== Homo sapiens UBXN2A (UBX domain-containing protein 2A) ==

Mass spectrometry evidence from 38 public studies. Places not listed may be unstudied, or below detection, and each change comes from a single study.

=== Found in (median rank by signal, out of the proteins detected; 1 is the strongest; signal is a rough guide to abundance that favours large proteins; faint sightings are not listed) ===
* WM239A cells | #1900 of 7200 (1 study)
* blastocyst | #2600 of 5800 (1 study)
* K029A cells | #3400 of 6600 (1 study)
* OCI-Ly1 cells | #4200 of 7900 (1 study)
* A549 cells | #4200 of 7700 (4 studies, 420 to 5400)
* skin organoid epidermis | #4000 of 7100 (1 study)
* cancer cell lines | #4100 of 7300 (1 study)
* U2OS cells | #4600 of 8700 (1 study)
* embryoid bodies | #4400 of 7200 (1 study)
* A549 cells (Homo sapiens with Simian adenovirus Y25 with Severe acute respiratory syndrome coronavirus 2) | #4200 of 6400 (1 study)
* choroid plexus organoids | #4300 of 6300 (1 study)
* induced pluripotent stem cells | #4700 of 7600 (2 studies, 4400 to 5100)
* CD34+ hematopoietic stem/progenitor cells | #4600 of 7000 (1 study)
* foreskin fibroblasts | #4700 of 7200 (1 study)
* MM.1S cells | #5100 of 8300 (1 study)
* MDA-MB-468 cells | #6100 of 11000 (1 study)
* 1321N1 cells | #6100 of 11000 (1 study)
* SK-MEL-28 cells | #6600 of 11000 (1 study)
* PANC-1 cells | #5900 of 8600 (1 study)
* HEK293 cells | #7200 of 11000 (1 study)
* Huh7 cells | #7400 of 11000 (1 study)

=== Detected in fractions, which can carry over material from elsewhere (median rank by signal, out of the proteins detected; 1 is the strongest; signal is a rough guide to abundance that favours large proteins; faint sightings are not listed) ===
* foreskin fibroblasts, nucleus | #660 of 4500 (1 study)

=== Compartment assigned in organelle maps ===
* cytosol | U2OS cells, NCI-H2009 cells, SGBS adipocytes, SGBS preadipocytes

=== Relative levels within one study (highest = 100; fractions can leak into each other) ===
* HCC70 cells 100, HCC1187 cells 92, BT-549 cells 78, HCC1937 cells 68, down to SK-BR-3 cells 42
* MDA-MB-468 cells 100, SUM185PE cells 42, HCC2157 cells 40, BT-549 cells 39, down to HCC1599 cells 25

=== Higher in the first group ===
* doxycycline-induced SPG7 E409Q vs uninduced (DMSO), in human HEK cells with inducible His-tagged SPG7: 2.4-fold (n=5)
* MG132 vs DMSO in complete medium, in human HEK293T cells: 3.3-fold (n=4)
* MLN4924 vs DMSO in complete medium, in human HEK293T cells: 2.3-fold (n=4)
* MG132 vs DMSO in cysteine-free medium, in human HEK293T cells: 2-fold (n=4)
* venetoclax-azacitidine resistant subline vs parental, in human HL-60 acute myeloid leukemia cells: 2.9-fold (n=4)

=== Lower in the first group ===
* differentiated cells vs stem cells, in differentiated epithelial cells of human colon organoids grown in vitro vs stem cells of human colon organoids grown in vitro: 2-fold (n=3)
* WEHI-092 (10 µM, 6 h) vs DMSO, in human DLD-1 colorectal cancer cells: 1.6-fold (n=5)
* WEHI-092 (6 h) vs DMSO, in human DLD-1 colorectal adenocarcinoma cells: 1.6-fold (n=5)
* gefitinib-resistant HCC827/GR vs parental HCC827, in human HCC827 lung adenocarcinoma cells: quantified only in HCC827 parental (n=3)
* CC-885 (1 µM, 24 h) vs DMSO, in human HEK293 cells: 1.3-fold (n=3)
* ATP5F1B knockout vs wild type, in human HEK293 cells: 2.2-fold (n=3)
* acetaminophen vs DMSO vehicle, in human HepG2 hepatoma cells: 2.3-fold (n=3)
* diclofenac vs DMSO vehicle, in human HepG2 hepatoma cells: 2-fold (n=3)
* iPSC 201B7 vs parental dermal fibroblasts, in human induced pluripotent stem cells 201B7 vs human dermal fibroblasts HDF1388 in culture: 1.6-fold (n=3)
* day 3 of neuronal differentiation vs undifferentiated iPSCs, in human KOLF2.1J iPSCs differentiated into neurons in culture: 1.9-fold (n=5)
* day 14 of neuronal differentiation vs undifferentiated iPSCs, in human KOLF2.1J iPSCs differentiated into neurons in culture: 260-fold (n=5)
* day 21 of neuronal differentiation vs undifferentiated iPSCs, in human KOLF2.1J iPSCs differentiated into neurons in culture: quantified only in day 0 (n=5)
* day 28 of neuronal differentiation vs undifferentiated iPSCs, in human KOLF2.1J iPSCs differentiated into neurons in culture: 220-fold (n=5)
* chronic BRAF-inhibitor resistant vs parental, both DMSO-treated, in human K029A melanoma cells: 1.8-fold (n=3)
* compound T (48 h) vs DMSO, in human LNCaP cells: 1.5-fold (n=3)
* E14 (1 µM, 18 h) vs DMSO, in human MM.1S multiple myeloma cells: 1.7-fold (n=4)
* compound T (48 h) vs DMSO, in human NCI-H660 cells: 1.8-fold (n=3)
* hypoxia vs normoxia, both at pH 6.4, in human SW1222 colorectal cancer cells: 3.7-fold (n=3)

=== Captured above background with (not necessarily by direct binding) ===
* HA-tagged VCP pull-down vs empty-vector control pull-down, mock-infected, in anti-HA pull-downs from human Huh7.5 hepatoma cells: quantified only in VCP mock (n=5)

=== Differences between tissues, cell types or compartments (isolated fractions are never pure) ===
* nuclear vs cytoplasmic fraction, mock-infected, in Homo sapiens foreskin fibroblasts: 6.3-fold higher (n=3)